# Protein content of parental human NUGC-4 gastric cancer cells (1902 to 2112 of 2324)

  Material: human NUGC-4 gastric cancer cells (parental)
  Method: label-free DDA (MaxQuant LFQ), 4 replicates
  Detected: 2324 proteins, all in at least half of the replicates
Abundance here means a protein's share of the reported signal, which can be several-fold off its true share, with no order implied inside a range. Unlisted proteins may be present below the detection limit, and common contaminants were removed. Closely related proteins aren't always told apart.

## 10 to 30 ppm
  AADAC – Arylacetamide deacetylase
  ABHD17B – Alpha/beta hydrolase domain-containing protein 17B
  ACBD3 – Golgi resident protein GCP60
  ACTN1 – Alpha-actinin-1
  AFG2B – ATPase family gene 2 protein homolog B
  AGFG2 – Arf-GAP domain and FG repeat-containing protein 2
  AGRN – Agrin
  ANK3 – Ankyrin-3
  ANXA3 – Annexin A3
  AP3M1 – AP-3 complex subunit mu-1
  ARAP1 – Arf-GAP with Rho-GAP domain, ANK repeat and PH domain-containing protein 1
  ARHGEF2 – Rho guanine nucleotide exchange factor 2
  ARMC10 – Armadillo repeat-containing protein 10
  ATG3 – Ubiquitin-like-conjugating enzyme ATG3
  ATIC – Bifunctional purine biosynthesis protein ATIC
  ATP11C – Phospholipid-transporting ATPase IG
  B4GALT4 – Beta-1,4-galactosyltransferase 4
  BAG3 – BAG family molecular chaperone regulator 3
  BCL2L13 – Bcl-2-like protein 13
  C1GALT1C1 – C1GALT1-specific chaperone 1
  CARD19 – Caspase recruitment domain-containing protein 19
  CCDC6 – Coiled-coil domain-containing protein 6
  CDCP1 – CUB domain-containing protein 1
  CDIPT – CDP-diacylglycerol--inositol 3-phosphatidyltransferase
  CDK6 – Cyclin-dependent kinase 6
  CHMP6 – Charged multivesicular body protein 6
  CIT – Citron Rho-interacting kinase
  CLCN2 – Chloride channel protein 2
  CMTM6 – CKLF-like MARVEL transmembrane domain-containing protein 6
  CNDP2 – Cytosolic non-specific dipeptidase
  CNN2 – Calponin-2
  COMMD9 – COMM domain-containing protein 9
  COX15 – Heme A synthase COX15
  CRIP2 – Cysteine-rich protein 2
  CSNK1G3/CSNK1G2 – Casein kinase I isoform gamma-3
  CTPS1 – CTP synthase 1
  CTSB – Cathepsin B
  DAZAP1 – DAZ-associated protein 1
  DBT – Lipoamide acyltransferase component of branched-chain alpha-keto acid dehydrogenase complex, mitochondrial
  DDX17 – Probable ATP-dependent RNA helicase DDX17
  DYNLT1 – Dynein light chain Tctex-type 1
  EFTUD2 – 116 kDa U5 small nuclear ribonucleoprotein component
  EIF2B1 – Translation initiation factor eIF2B subunit alpha
  ENY2 – Transcription and mRNA export factor ENY2
  EPB41 – Protein 4.1
  ERN2 – Serine/threonine-protein kinase/endoribonuclease IRE2
  ETHE1 – Persulfide dioxygenase ETHE1, mitochondrial
  EXOC5 – Exocyst complex component 5
  FAM91A1 – Protein FAM91A1
  FASTKD2 – FAST kinase domain-containing protein 2, mitochondrial
  FASTKD5 – FAST kinase domain-containing protein 5, mitochondrial
  FERMT1 – Fermitin family homolog 1
  FUNDC2 – FUN14 domain-containing protein 2
  GDAP1 – Ganglioside-induced differentiation-associated protein 1
  GGH – Gamma-glutamyl hydrolase
  GNAQ – Guanine nucleotide-binding protein G(q) subunit alpha
  GNPNAT1 – Glucosamine 6-phosphate N-acetyltransferase
  GOLT1B – Vesicle transport protein GOT1B
  GPR107 – Protein GPR107
  GPX2 – Glutathione peroxidase 2
  GRB7 – Growth factor receptor-bound protein 7
  GSK3B – Glycogen synthase kinase-3 beta
  GVINP1 – Interferon-induced very large GTPase 1
  HARS2 – Histidine--tRNA ligase, mitochondrial
  HDHD5 – Haloacid dehalogenase-like hydrolase domain-containing 5
  HEXA – Beta-hexosaminidase subunit alpha
  HGS – Hepatocyte growth factor-regulated tyrosine kinase substrate
  HMG20B – SWI/SNF-related matrix-associated actin-dependent regulator of chromatin subfamily E member 1-related
  HNRNPA3 – Heterogeneous nuclear ribonucleoprotein A3
  HNRNPAB – Heterogeneous nuclear ribonucleoprotein A/B
  HNRNPH3 – Heterogeneous nuclear ribonucleoprotein H3
  IFT80/TRIM59 – Intraflagellar transport protein 80 homolog
  IKBIP – Inhibitor of nuclear factor kappa-B kinase-interacting protein
  INPP1 – Inositol polyphosphate 1-phosphatase
  IPO9 – Importin-9
  IRF2BP2 – Interferon regulatory factor 2-binding protein 2
  KIAA0319L – Dyslexia-associated protein KIAA0319-like protein
  KIF21A – Kinesin-like protein KIF21A
  KIF23 – Kinesin-like protein KIF23
  LGALS8 – Galectin-8
  LIME1 – Lck interacting transmembrane adaptor 1
  LMF2 – Lipase maturation factor 2
  LRRC40 – Leucine-rich repeat-containing protein 40
  LRRFIP1 – Leucine-rich repeat flightless-interacting protein 1
  LUC7L3 – Luc7-like protein 3
  M0QYT0 – RRM domain-containing protein
  MAGOHB – Protein mago nashi homolog 2
  MARK2 – Serine/threonine-protein kinase MARK2
  MARS2 – Methionine--tRNA ligase, mitochondrial
  MAT2A – S-adenosylmethionine synthase isoform type-2
  MCM5 – DNA replication licensing factor MCM5
  MCM6 – DNA replication licensing factor MCM6
  MICU2 – Calcium uptake protein 2, mitochondrial
  MRPL34 – Large ribosomal subunit protein bL34m
  MRPL50 – Large ribosomal subunit protein mL50
  MRPS2 – Small ribosomal subunit protein uS2m
  MRPS24 – Small ribosomal subunit protein uS3m
  MRPS35 – Small ribosomal subunit protein mS35
  MRTO4 – mRNA turnover protein 4 homolog
  MST1R – Macrophage-stimulating protein receptor
  MTCH1 – Mitochondrial carrier homolog 1
  MTFP1 – Mitochondrial fission process protein 1
  MTOR – Serine/threonine-protein kinase mTOR
  MTPAP – Poly(A) RNA polymerase, mitochondrial
  MYLK – Myosin light chain kinase, smooth muscle
  MYO1B – Unconventional myosin-Ib
  NAP1L1 – Nucleosome assembly protein 1-like 1
  NBAS – NBAS subunit of NRZ tethering complex
  NCAPD2 – Condensin complex subunit 1
  NCSTN – Nicastrin
  NDUFB11 – NADH dehydrogenase [ubiquinone] 1 beta subcomplex subunit 11, mitochondrial
  NDUFB7 – NADH dehydrogenase [ubiquinone] 1 beta subcomplex subunit 7
  NHERF2 – Na(+)/H(+) exchange regulatory cofactor NHE-RF2
  NUDT4 – Diphosphoinositol polyphosphate phosphohydrolase 2
  NUMB – Protein numb homolog
  NUP107 – Nuclear pore complex protein Nup107
  NUP205 – Nuclear pore complex protein Nup205
  NUP54 – Nucleoporin p54
  OSTF1 – Osteoclast-stimulating factor 1
  PAFAH1B2 – Platelet-activating factor acetylhydrolase IB subunit alpha2
  PAFAH2 – Platelet-activating factor acetylhydrolase 2, cytoplasmic
  PALS1 – Protein PALS1
  PCCB – Propionyl-CoA carboxylase beta chain, mitochondrial
  PDLIM4 – PDZ and LIM domain protein 4
  PDZD8 – PDZ domain-containing protein 8
  PIGU – GPI-anchor transamidase component PIGU
  PIP4P1 – Type 1 phosphatidylinositol 4,5-bisphosphate 4-phosphatase
  PIR – Pirin
  PITPNB – Phosphatidylinositol transfer protein beta isoform
  PLIN3 – Perilipin-3
  PNKD – Probable thioesterase PNKD
  PNP – Purine nucleoside phosphorylase
  PPID – Peptidyl-prolyl cis-trans isomerase D
  PPM1G – Protein phosphatase 1G
  PPP2CA/PPP2CB – Serine/threonine-protein phosphatase 2A catalytic subunit alpha isoform
  PPP2R2A – Serine/threonine-protein phosphatase 2A 55 kDa regulatory subunit B alpha isoform
  PROM1 – Prominin-1
  PRPF8 – Pre-mRNA-processing-splicing factor 8
  PRRC1 – Protein PRRC1
  PRXL2A – Peroxiredoxin-like 2A
  PSMB2 – Proteasome subunit beta type-2
  PSMD5 – 26S proteasome non-ATPase regulatory subunit 5
  PSMF1 – Proteasome inhibitor PI31 subunit
  PSPH – Phosphoserine phosphatase
  PTGR3 – Prostaglandin reductase 3
  PTP4A1 – Protein tyrosine phosphatase type IVA 1
  PTPMT1 – Phosphatidylglycerophosphatase and protein-tyrosine phosphatase 1
  PTPN2 – Tyrosine-protein phosphatase non-receptor type 2
  PXMP2 – Peroxisomal membrane protein 2
  QPCTL – Glutaminyl-peptide cyclotransferase-like protein
  RAB22A – Ras-related protein Rab-22A
  RAB29 – Ras-related protein Rab-7L1
  RACGAP1 – Rac GTPase-activating protein 1
  RALY – RNA-binding protein Raly
  RBM14 – RNA-binding protein 14
  RCC1 – Regulator of chromosome condensation
  RCN2 – Reticulocalbin-2
  RHBDD2 – Rhomboid domain-containing protein 2
  RHOT1 – Mitochondrial Rho GTPase 1
  RIN1 – Ras and Rab interactor 1
  RMND1 – Required for meiotic nuclear division protein 1 homolog
  RNF170 – E3 ubiquitin-protein ligase RNF170
  RNPS1 – RNA-binding protein with serine-rich domain 1
  RPRD1B – Regulation of nuclear pre-mRNA domain-containing protein 1B
  RUFY1 – RUN and FYVE domain-containing protein 1
  SCO2 – Protein SCO2 homolog, mitochondrial
  SDCBP2 – Syntenin-2
  SEC22A – Vesicle-trafficking protein SEC22a
  SELENOS – Selenoprotein S
  SH3GL1 – Endophilin-A2
  SLC25A40 – Mitochondrial glutathione transporter SLC25A40
  SLC30A6 – Zinc transporter 6
  SLC38A1 – Sodium-coupled neutral amino acid symporter 1
  SLC39A4 – Zinc transporter ZIP4
  SLC3A1 – Amino acid transporter heavy chain SLC3A1
  SMC2 – Structural maintenance of chromosomes protein 2
  SNAPIN – SNARE-associated protein Snapin
  SPHK1 – Sphingosine kinase 1
  SPINT1 – Kunitz-type protease inhibitor 1
  SPRYD7 – SPRY domain-containing protein 7
  SRXN1 – Sulfiredoxin-1
  STRN – Striatin
  SUGT1 – Protein SGT1 homolog
  SUMF1 – Formylglycine-generating enzyme
  SYVN1 – E3 ubiquitin-protein ligase synoviolin
  TAOK3 – Serine/threonine-protein kinase TAO3
  TARS2 – Threonine--tRNA ligase, mitochondrial
  TBC1D4 – TBC1 domain family member 4
  TFB1M – Dimethyladenosine transferase 1, mitochondrial
  TFB2M – Dimethyladenosine transferase 2, mitochondrial
  TLCD1 – TLC domain-containing protein 1
  TMEM192 – Transmembrane protein 192
  TMEM70 – Transmembrane protein 70, mitochondrial
  TMEM87A – Transmembrane protein 87A
  TOLLIP – Toll-interacting protein
  TOR1B – Torsin-1B
  TOR2A – Torsin-2A
  TRIP13 – Pachytene checkpoint protein 2 homolog
  TXNDC17 – Thioredoxin domain-containing protein 17
  UBE2V1 – Ubiquitin-conjugating enzyme E2 variant 1
  UBLCP1 – Ubiquitin-like domain-containing CTD phosphatase 1
  UQCC1 – Ubiquinol-cytochrome c reductase complex assembly factor 1
  USP5 – Ubiquitin carboxyl-terminal hydrolase 5
  VEZT – Vezatin
  VPS26A – Vacuolar protein sorting-associated protein 26A
  VPS29 – Vacuolar protein sorting-associated protein 29
  VPS35L – VPS35 endosomal protein-sorting factor-like
  WBP11 – WW domain-binding protein 11
  WDR11 – WD repeat-containing protein 11
  WLS – Protein wntless homolog
  YIPF3 – Protein YIPF3